Title: 673A-Ald probe pull-down versus no-probe control in human cells made senescent by induced NRAS Q61R (1 to 356 of 712)

Human cells were driven into oncogene-induced senescence by 14 days of doxycycline-induced expression of mutant NRAS Q61R. Living cells were then treated with 673A-Ald, an alkyne-tagged derivative of the aldehyde dehydrogenase (ALDH) inhibitor 673A that binds covalently to the catalytic cysteine of ALDH enzymes, or with DMSO. Probe-labelled proteins were attached to biotin by click chemistry and captured on streptavidin beads, so the comparison shows which proteins the probe labels above the background binding to the beads.

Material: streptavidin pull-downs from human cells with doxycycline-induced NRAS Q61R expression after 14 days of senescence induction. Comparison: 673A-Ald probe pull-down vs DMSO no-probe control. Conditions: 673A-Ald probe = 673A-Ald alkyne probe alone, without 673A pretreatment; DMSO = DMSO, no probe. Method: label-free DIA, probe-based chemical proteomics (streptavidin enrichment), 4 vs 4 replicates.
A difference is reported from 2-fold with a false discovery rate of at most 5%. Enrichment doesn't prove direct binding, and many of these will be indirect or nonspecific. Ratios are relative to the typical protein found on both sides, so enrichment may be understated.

Of 3681 proteins tested, 712 were enriched.

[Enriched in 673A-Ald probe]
Gene,Protein,Factor
ALDH9A1,4-trimethylaminobutyraldehyde dehydrogenase,31x
ALDH1B1,"Aldehyde dehydrogenase X, mitochondrial",22x
ALDH3A2,Aldehyde dehydrogenase family 3 member A2,19x
CD63,CD63 antigen,16x
SLC16A3,Monocarboxylate transporter 4,13x
VDAC1,Non-selective voltage-gated ion channel VDAC1,13x
RER1,Protein RER1,12x
SEC11A,Signal peptidase complex catalytic subunit SEC11A,12x
ATAD1,Outer mitochondrial transmembrane helix translocase,11x
FAM3C,Protein FAM3C,11x
MPDU1,Mannose-P-dolichol utilization defect 1 protein,8.6x
CD47,Leukocyte surface antigen CD47,7.9x
MTCH1,Mitochondrial carrier homolog 1,7.4x
EPHX1,Epoxide hydrolase 1,6.9x
PHB2,Prohibitin-2,6.8x
CISD2,CDGSH iron-sulfur domain-containing protein 2,6.4x
SFXN1,Sideroflexin-1,6x
DMAC2L,"ATP synthase subunit s, mitochondrial",6x
NDUFA4,Cytochrome c oxidase subunit NDUFA4,6x
SLC27A3,Long-chain fatty acid transport protein 3,5.7x
RETSAT,"All-trans-retinol 13,14-reductase",5.7x
HSD17B11,Estradiol 17-beta-dehydrogenase 11,5.6x
FAM8A1,Protein FAM8A1,5.6x
NCEH1,Neutral cholesterol ester hydrolase 1,5.5x
CLPTM1L,Lipid scramblase CLPTM1L,5.4x
SCARB2,Lysosome membrane protein 2,5.3x
DHRS7,Dehydrogenase/reductase SDR family member 7,5.3x
ALDH1A3,Retinaldehyde dehydrogenase 3,5.2x
GCSH,"Glycine cleavage system H protein, mitochondrial",5.1x
AGPAT1,1-acyl-sn-glycerol-3-phosphate acyltransferase alpha,5x
ALG5,Dolichyl-phosphate beta-glucosyltransferase,4.9x
TMT1B,Thiol S-methyltransferase TMT1B,4.9x
DNAH5,Dynein axonemal heavy chain 5,4.8x
DHCR24,Delta(24)-sterol reductase,4.7x
IFIT5,Interferon-induced protein with tetratricopeptide repeats 5,4.7x
MIF,Macrophage migration inhibitory factor,4.7x
HSD17B12,Very-long-chain 3-oxoacyl-CoA reductase,4.6x
CYC1,"Cytochrome c1, heme protein, mitochondrial",4.6x
ATP5MK,"ATP synthase F(0) complex subunit k, mitochondrial",4.4x
TMTC3,Protein O-mannosyl-transferase TMTC3,4.3x
BSG,Basigin,4.2x
SPCS2,Signal peptidase complex subunit 2,4.2x
SLC25A4,ADP/ATP translocase 1,4.2x
ATP5MF,"ATP synthase F(0) complex subunit f, mitochondrial",4x
SCD,Stearoyl-CoA desaturase,4x
TRAM1,Translocating chain-associated membrane protein 1,3.9x
RDH11,Retinol dehydrogenase 11,3.8x
AGK,"Acylglycerol kinase, mitochondrial",3.7x
LCLAT1,Lysocardiolipin acyltransferase 1,3.7x
PDCD6,Programmed cell death protein 6,3.6x
ABCD3,ATP-binding cassette sub-family D member 3,3.6x
SH3BGRL3,SH3 domain-binding glutamic acid-rich-like protein 3,3.6x
CYCS,Cytochrome c,3.6x
VAMP8,Vesicle-associated membrane protein 8,3.6x
IFIT1,Antiviral innate immune response effector IFIT1,3.6x
VMP1,Vacuole membrane protein 1,3.5x
TM9SF3,Transmembrane 9 superfamily member 3,3.5x
TMED9,Transmembrane emp24 domain-containing protein 9,3.5x
LYSMD3,LysM and putative peptidoglycan-binding domain-containing protein 3,3.5x
TMEM205,Transmembrane protein 205,3.5x
SLC25A13,"Electrogenic aspartate/glutamate antiporter SLC25A13, mitochondrial",3.5x
SLC16A1,Monocarboxylate transporter 1,3.5x
PDIA4,Protein disulfide-isomerase A4,3.4x
RAB10,Ras-related protein Rab-10,3.4x
DHRS7B,Dehydrogenase/reductase SDR family member 7B,3.4x
TAP1,Antigen peptide transporter 1,3.4x
LRRC59,Leucine-rich repeat-containing protein 59,3.4x
LETMD1,LETM1 domain-containing protein 1,3.3x
TAP2,Antigen peptide transporter 2,3.3x
FAH,Fumarylacetoacetase,3.2x
SLC25A1,"Tricarboxylate transport protein, mitochondrial",3.2x
APMAP,Adipocyte plasma membrane-associated protein,3.2x
NDUFA10,"NADH dehydrogenase [ubiquinone] 1 alpha subcomplex subunit 10, mitochondrial",3.1x
BCL2L13,Bcl-2-like protein 13,3.1x
STT3A,Dolichyl-diphosphooligosaccharide--protein glycosyltransferase subunit STT3A,3.1x
ACSL3,Fatty acid CoA ligase Acsl3,3.1x
SCAMP3,Secretory carrier-associated membrane protein 3,3x
GET3,ATPase GET3,3x
SFXN3,Sideroflexin-3,3x
SEC22B,Vesicle-trafficking protein SEC22b,3x
TOMM20,Mitochondrial import receptor subunit TOM20 homolog,3x
PPA1,Inorganic pyrophosphatase,3x
ATP5F1B,"ATP synthase F(1) complex subunit beta, mitochondrial",3x
ATP1B3,Sodium/potassium-transporting ATPase subunit beta-3,3x
PPP2CB,Serine/threonine-protein phosphatase 2A catalytic subunit beta isoform,3x
SRPRB,Signal recognition particle receptor subunit beta,3x
IMMT,MICOS complex subunit MIC60,2.9x
LAMP2,Lysosome-associated membrane glycoprotein 2,2.9x
HLA-C,"HLA class I histocompatibility antigen, C alpha chain",2.9x
IL1B,Interleukin-1 beta,2.9x
SLC27A4,Long-chain fatty acid transport protein 4,2.9x
TMEM70,"Transmembrane protein 70, mitochondrial",2.9x
PARP1,Poly [ADP-ribose] polymerase 1,2.9x
SLC3A2,Amino acid transporter heavy chain SLC3A2,2.9x
CYB5R1,NADH-cytochrome b5 reductase 1,2.8x
GOT2,"Aspartate aminotransferase, mitochondrial",2.8x
EEF1A1/EEF1A1P5,Elongation factor 1-alpha 1,2.8x
NIPSNAP2,Protein NipSnap homolog 2,2.8x
LMAN2,Vesicular integral-membrane protein VIP36,2.8x
PFKP,"ATP-dependent 6-phosphofructokinase, platelet type",2.8x
ACSL4,Long-chain-fatty-acid--CoA ligase 4,2.8x
ANO10,Anoctamin-10,2.8x
HADHA,"Trifunctional enzyme subunit alpha, mitochondrial",2.8x
KDSR,3-ketodihydrosphingosine reductase,2.8x
TSPO,Translocator protein,2.8x
RSAD2,S-adenosylmethionine-dependent nucleotide dehydratase RSAD2,2.7x
AHCY,Adenosylhomocysteinase,2.7x
SCAMP2,Secretory carrier-associated membrane protein 2,2.7x
PTPN1,Tyrosine-protein phosphatase non-receptor type 1,2.7x
OAS3,2'-5'-oligoadenylate synthase 3,2.7x
GPRC5A,Retinoic acid-induced protein 3,2.7x
OSTM1,Osteopetrosis-associated transmembrane protein 1,2.7x
TPM1,Tropomyosin alpha-1 chain,2.7x
C1QBP,"Complement component 1 Q subcomponent-binding protein, mitochondrial",2.7x
TAGLN2,Transgelin-2,2.7x
YME1L1,ATP-dependent zinc metalloprotease YME1L1,2.7x
PSMC3,26S proteasome regulatory subunit 6A,2.7x
HTATIP2,Protein HTATIP2,2.7x
AFG3L2,Mitochondrial inner membrane m-AAA protease component AFG3L2,2.7x
TMBIM1,Protein lifeguard 3,2.7x
PLIN2,Perilipin-2,2.7x
ATP5F1C,"ATP synthase F(1) complex subunit gamma, mitochondrial",2.6x
STIP1,Stress-induced-phosphoprotein 1,2.6x
QPCTL,Glutaminyl-peptide cyclotransferase-like protein,2.6x
NIPSNAP1,Protein NipSnap homolog 1,2.6x
SCCPDH,Saccharopine dehydrogenase-like oxidoreductase,2.6x
TRPV2,Transient receptor potential cation channel subfamily V member 2,2.6x
ACTR2,Actin-related protein 2,2.6x
RPN2,Dolichyl-diphosphooligosaccharide--protein glycosyltransferase subunit 2,2.6x
MYLK,"Myosin light chain kinase, smooth muscle",2.6x
HNRNPD,Heterogeneous nuclear ribonucleoprotein D0,2.6x
ERLIN2,Erlin-2,2.6x
AP1M1,AP-1 complex subunit mu-1,2.6x
NDUFV2,"NADH dehydrogenase [ubiquinone] flavoprotein 2, mitochondrial",2.6x
HK1,Hexokinase-1,2.5x
PRDX1,Peroxiredoxin-1,2.5x
ATAD3B,ATPase family AAA domain-containing protein 3B,2.5x
NUDC,Nuclear migration protein nudC,2.5x
RMND1,Required for meiotic nuclear division protein 1 homolog,2.5x
VAPA,Vesicle-associated membrane protein-associated protein A,2.5x
S100A11,Protein S100-A11,2.5x
STX7,Syntaxin-7,2.5x
FKBP2,Peptidyl-prolyl cis-trans isomerase FKBP2,2.5x
ABCD1,ATP-binding cassette sub-family D member 1,2.5x
RAB14,Ras-related protein Rab-14,2.5x
RAB33B,Ras-related protein Rab-33B,2.4x
PNP,Purine nucleoside phosphorylase,2.4x
SACM1L,Phosphatidylinositol-3-phosphatase SAC1,2.4x
ATP6V0A1,V-type proton ATPase 116 kDa subunit a 1,2.4x
ATP5PB,"ATP synthase peripheral stalk subunit b, mitochondrial",2.4x
RPN1,Dolichyl-diphosphooligosaccharide--protein glycosyltransferase subunit 1,2.4x
EBP,"3-beta-hydroxysteroid-Delta(8),Delta(7)-isomerase",2.4x
HSPE1,"10 kDa heat shock protein, mitochondrial",2.4x
TECR,Very-long-chain enoyl-CoA reductase,2.4x
SLC25A3,Solute carrier family 25 member 3,2.4x
VAT1,Synaptic vesicle membrane protein VAT-1 homolog,2.4x
ACAA1,"3-ketoacyl-CoA thiolase, peroxisomal",2.4x
PPIA,Peptidyl-prolyl cis-trans isomerase A,2.4x
PTPA,Serine/threonine-protein phosphatase 2A activator,2.4x
LGMN,Legumain,2.4x
ERMP1,Endoplasmic reticulum metallopeptidase 1,2.4x
TBL2,Transducin beta-like protein 2,2.4x
YWHAZ,14-3-3 protein zeta/delta,2.4x
LAMP1,Lysosome-associated membrane glycoprotein 1,2.4x
MYDGF,Myeloid-derived growth factor,2.4x
FLOT1,Flotillin-1,2.4x
TPD52L2,Tumor protein D54,2.4x
TMED10,Transmembrane emp24 domain-containing protein 10,2.4x
GHITM,Growth hormone-inducible transmembrane protein,2.3x
UBE2V1,Ubiquitin-conjugating enzyme E2 variant 1,2.3x
ARL6IP5,PRA1 family protein 3,2.3x
RPS27,Small ribosomal subunit protein eS27,2.3x
PCMT1,Protein-L-isoaspartate(D-aspartate) O-methyltransferase,2.3x
ACTR1A,Alpha-centractin,2.3x
SURF4,Surfeit locus protein 4,2.3x
SYNGR2,Synaptogyrin-2,2.3x
SLC25A11,Mitochondrial 2-oxoglutarate/malate carrier protein,2.3x
ZMPSTE24,CAAX prenyl protease 1 homolog,2.3x

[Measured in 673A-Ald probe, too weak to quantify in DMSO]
Symbol,Protein,Replicates detected
EDF1,Endothelial differentiation-related factor 1,4/4
COX7A2,"Cytochrome c oxidase subunit 7A2, mitochondrial",4/4
STX5,Syntaxin-5,4/4
SIGMAR1,Sigma non-opioid intracellular receptor 1,4/4
MON1A,Vacuolar fusion protein MON1 homolog A,4/4
ST7L,Suppressor of tumorigenicity 7 protein-like,4/4
BICRA,BRD4-interacting chromatin-remodeling complex-associated protein,4/4
SYVN1,E3 ubiquitin-protein ligase synoviolin,4/4
GLCE,D-glucuronyl C5-epimerase,4/4
PPP2R5C,Serine/threonine-protein phosphatase 2A 56 kDa regulatory subunit gamma isoform,4/4
TMEM41A,Transmembrane protein 41A,4/4
PKN2,Serine/threonine-protein kinase N2,4/4
MFSD3,Major facilitator superfamily domain-containing protein 3,4/4
TMEM259,Membralin,4/4
PDLIM1,PDZ and LIM domain protein 1,4/4
SCO1,"Protein SCO1 homolog, mitochondrial",4/4
MRPL50,Large ribosomal subunit protein mL50,4/4
MGAT1,"Alpha-1,3-mannosyl-glycoprotein 2-beta-N-acetylglucosaminyltransferase",4/4
SPG21,Maspardin,4/4
IER3IP1,Immediate early response 3-interacting protein 1,4/4
APOO,MICOS complex subunit MIC26,4/4
PRRC1,Protein PRRC1,4/4
FARSA,Phenylalanine--tRNA ligase alpha subunit,4/4
GDPD1,Lysophospholipase D GDPD1,4/4
PIGU,GPI-anchor transamidase component PIGU,4/4
ORMDL1,ORM1-like protein 1,4/4
ELMOD2,ELMO domain-containing protein 2,4/4
SCAMP1,Secretory carrier-associated membrane protein 1,4/4
ARL6IP1,ADP-ribosylation factor-like protein 6-interacting protein 1,4/4
NDUFB1,NADH dehydrogenase [ubiquinone] 1 beta subcomplex subunit 1,4/4
MGAT2,"Alpha-1,6-mannosyl-glycoprotein 2-beta-N-acetylglucosaminyltransferase",4/4
SELENOT,Thioredoxin reductase-like selenoprotein T,4/4
FANCL,E3 ubiquitin-protein ligase FANCL,4/4
EMP3,Epithelial membrane protein 3,4/4
APOBEC3G,DNA dC->dU-editing enzyme APOBEC-3G,4/4
DDRGK1,DDRGK domain-containing protein 1,4/4
SCARB1,Scavenger receptor class B member 1,4/4
NDUFAF2,NADH dehydrogenase [ubiquinone] 1 alpha subcomplex assembly factor 2,4/4
RDH5,Retinol dehydrogenase 5,4/4
TIMM23,Mitochondrial import inner membrane translocase subunit Tim23,4/4
CD68,Macrosialin,4/4
UBAC2,Ubiquitin-associated domain-containing protein 2,4/4
NDUFAF3,NADH dehydrogenase [ubiquinone] 1 alpha subcomplex assembly factor 3,4/4
HNRNPAB,Heterogeneous nuclear ribonucleoprotein A/B,4/4
OSBPL5,Oxysterol-binding protein-related protein 5,4/4
CERS4,Ceramide synthase 4,4/4
MT-CO1,Cytochrome c oxidase subunit 1,4/4
STARD3NL,STARD3 N-terminal-like protein,4/4
SSR4,Translocon-associated protein subunit delta,4/4
STX17,Syntaxin-17,4/4
CELF1,CUGBP Elav-like family member 1,4/4
CYB561A3,Lysosomal membrane ascorbate-dependent ferrireductase CYB561A3,4/4
ALCAM,CD166 antigen,4/4
NDUFAB1,"Acyl carrier protein, mitochondrial",4/4
TOR1B,Torsin-1B,4/4
SNRK,SNF-related serine/threonine-protein kinase,4/4
ST3GAL4,"CMP-N-acetylneuraminate-beta-galactosamide-alpha-2,3-sialyltransferase 4",4/4
SPICE1,Spindle and centriole-associated protein 1,4/4
HS2ST1,Heparan sulfate 2-O-sulfotransferase 1,4/4
TOMM7,Mitochondrial import receptor subunit TOM7 homolog,4/4
C11orf96,Uncharacterized protein C11orf96,4/4
RRP9,U3 small nucleolar RNA-interacting protein 2,4/4
NAPG,Gamma-soluble NSF attachment protein,4/4
ARF5,ADP-ribosylation factor 5,4/4
VPS13D,Intermembrane lipid transfer protein VPS13D,4/4
TMEM181,Transmembrane protein 181,4/4
NOL11,Nucleolar protein 11,4/4
CIAO1,Probable cytosolic iron-sulfur protein assembly protein CIAO1,4/4
TMEM87A,Transmembrane protein 87A,4/4
MYLIP,E3 ubiquitin-protein ligase MYLIP,4/4
NOSIP,Nitric oxide synthase-interacting protein,4/4
TMEM41B,Transmembrane protein 41B,4/4
ZCCHC14,Zinc finger CCHC domain-containing protein 14,4/4
PIGL,N-acetylglucosaminyl-phosphatidylinositol de-N-acetylase,4/4
TMED2,Transmembrane emp24 domain-containing protein 2,4/4
HSCB,Iron-sulfur cluster co-chaperone protein HscB,4/4
SEC11C,Signal peptidase complex catalytic subunit SEC11C,4/4
CYSTM1,Cysteine-rich and transmembrane domain-containing protein 1,4/4
GPR137B,Integral membrane protein GPR137B,4/4
GPAA1,GPI-anchor transamidase component GPAA1,4/4
NCSTN,Nicastrin,4/4
POMGNT2,"Protein O-linked-mannose beta-1,4-N-acetylglucosaminyltransferase 2",4/4
ATP6AP1,V-type proton ATPase subunit S1,4/4
HNRNPA0,Heterogeneous nuclear ribonucleoprotein A0,4/4
CYTH2,Cytohesin-2,4/4
MRPS18B,Small ribosomal subunit protein mS40,4/4
ASPSCR1,Tether containing UBX domain for GLUT4,4/4
OXA1L,Mitochondrial inner membrane protein OXA1L,4/4
TMED4,Transmembrane emp24 domain-containing protein 4,4/4
CDC123,Translation initiation factor eIF2 assembly protein,4/4
TMEM104,Transmembrane protein 104,4/4
MT-CYB,Cytochrome b,4/4
LRRC8A,Volume-regulated anion channel subunit LRRC8A,4/4
GALNT7,N-acetylgalactosaminyltransferase 7,4/4
TMEM167B,Protein kish-B,4/4
TRIM5,Tripartite motif-containing protein 5,4/4
MLANA,Melanoma antigen recognized by T-cells 1,4/4
FDX1,"Adrenodoxin, mitochondrial",4/4
MED24,Mediator of RNA polymerase II transcription subunit 24,4/4
CLCN3,H(+)/Cl(-) exchange transporter 3,4/4
RMC1,Regulator of MON1-CCZ1 complex,4/4
CASP1,Caspase-1,4/4
IFITM3,Interferon-induced transmembrane protein 3,4/4
MELTF,Melanotransferrin,4/4
MOB4,MOB-like protein phocein,4/4
FZD8,Frizzled-8,4/4
PLSCR3,Phospholipid scramblase 3,4/4
RAB22A,Ras-related protein Rab-22A,4/4
SLC37A4,Glucose-6-phosphate exchanger SLC37A4,4/4
EMC7,Endoplasmic reticulum membrane protein complex subunit 7,4/4
SLC30A9,"Proton-coupled zinc antiporter SLC30A9, mitochondrial",4/4
HNRNPLL,Heterogeneous nuclear ribonucleoprotein L-like,4/4
SUMF2,Inactive C-alpha-formylglycine-generating enzyme 2,4/4
OSBPL2,Oxysterol-binding protein-related protein 2,4/4
DDX3Y,ATP-dependent RNA helicase DDX3Y,4/4
TMEM256,Transmembrane protein 256,4/4
EMC3,ER membrane protein complex subunit 3,4/4
ISG20L2,Interferon-stimulated 20 kDa exonuclease-like 2,4/4
SERINC5,Serine incorporator 5,4/4
EMC8,ER membrane protein complex subunit 8,4/4
MINPP1,Multiple inositol polyphosphate phosphatase 1,4/4
CACYBP,Calcyclin-binding protein,4/4
HLA-H,"Putative HLA class I histocompatibility antigen, alpha chain H",4/4
MMGT1,ER membrane protein complex subunit 5,4/4
GET1,Guided entry of tail-anchored proteins factor 1,4/4
BCAP29,B-cell receptor-associated protein 29,4/4
FADS1,Acyl-CoA (8-3)-desaturase,4/4
GOSR2,Golgi SNAP receptor complex member 2,4/4
DPP4,Dipeptidyl peptidase 4,4/4
SARAF,Store-operated calcium entry-associated regulatory factor,4/4
UQCRB,Cytochrome b-c1 complex subunit 7,4/4
LMBR1,Limb region 1 protein homolog,4/4
CD81,CD81 antigen,4/4
CTNNBL1,Beta-catenin-like protein 1,4/4
MKKS,Molecular chaperone MKKS,4/4
PTPN2,Tyrosine-protein phosphatase non-receptor type 2,4/4
TTN,Titin,4/4
IFI35,Interferon-induced 35 kDa protein,4/4
SLC35A3,UDP-N-acetylglucosamine transporter,4/4
WIPI2,WD repeat domain phosphoinositide-interacting protein 2,4/4
HIKESHI,Protein Hikeshi,4/4
MTX1,Metaxin-1,4/4
COX7A2L,"Cytochrome c oxidase subunit 7A2-like, mitochondrial",4/4
SLC30A1,Proton-coupled zinc antiporter SLC30A1,4/4
RIPK1,Receptor-interacting serine/threonine-protein kinase 1,4/4
SLC66A3,Solute carrier family 66 member 3,4/4
DBI,Acyl-CoA-binding protein,4/4
RMDN1,Regulator of microtubule dynamics protein 1,4/4
ORMDL2,ORM1-like protein 2,4/4
SLC41A3,Solute carrier family 41 member 3,4/4
ZC3H7B,Zinc finger CCCH domain-containing protein 7B,4/4
JMJD6,Bifunctional arginine demethylase and lysyl-hydroxylase JMJD6,4/4
MYO5C,Unconventional myosin-Vc,4/4
P3H1,Prolyl 3-hydroxylase 1,4/4
GLUD2,"Glutamate dehydrogenase 2, mitochondrial",4/4
PDIA5,Protein disulfide-isomerase A5,4/4
TVP23B,Golgi apparatus membrane protein TVP23 homolog B,4/4
SWAP70,Switch-associated protein 70,4/4
IRF3,Interferon regulatory factor 3,4/4
CHPF,Chondroitin sulfate synthase 2,4/4
SLC31A1,High affinity copper uptake protein 1,4/4
NBR1,Next to BRCA1 gene 1 protein,4/4
G6PC3,Glucose-6-phosphatase 3,4/4
STAMBP,STAM-binding protein,4/4
ARV1,Protein ARV1,4/4
DCTPP1,dCTP pyrophosphatase 1,4/4
PEX16,Peroxisomal membrane protein PEX16,4/4
CRTAP,Cartilage-associated protein,4/4
ABHD6,Monoacylglycerol lipase ABHD6,4/4
SURF1,Surfeit locus protein 1,4/4
NAT14,Probable N-acetyltransferase 14,4/4
MPZL1,Myelin protein zero-like protein 1,4/4
MFF,Mitochondrial fission factor,4/4
HSD17B7,3-keto-steroid reductase/17-beta-hydroxysteroid dehydrogenase 7,4/4
CPT1C,Palmitoyl thioesterase CPT1C,4/4
RAB4B,Ras-related protein Rab-4B,4/4
NDUFB6,NADH dehydrogenase [ubiquinone] 1 beta subcomplex subunit 6,4/4
TMEM106B,Transmembrane protein 106B,4/4

Three ALDH family members, ALDH9A1, ALDH1B1 and ALDH3A2, are the most strongly enriched proteins, and ALDH1A3 is also enriched, which fits a probe built to react with the ALDH catalytic cysteine. Many of the other enriched proteins are ER and mitochondrial membrane proteins such as SEC11A, RER1, VDAC1 and MTCH1. These may reflect off-target labelling or nonspecific capture rather than true inhibitor targets.